## RAB6B, RAB6B, member RAS onco family in Sus scrofa [A0A5G2QQB0]

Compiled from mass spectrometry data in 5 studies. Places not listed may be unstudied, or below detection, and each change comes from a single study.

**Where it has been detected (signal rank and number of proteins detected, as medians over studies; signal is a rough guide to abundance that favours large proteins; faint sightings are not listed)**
  pancreatic ductal organoids  no. 280 of 8300 (1 study)
  caudate nucleus  no. 290 of 5100 (1 study)
  pituitary gland  no. 420 of 6400 (1 study)
  cerebral cortex  no. 490 of 4600 (1 study)
  lung  no. 1000 of 6100 (1 study)
  pancreas  no. 1300 of 6900 (1 study)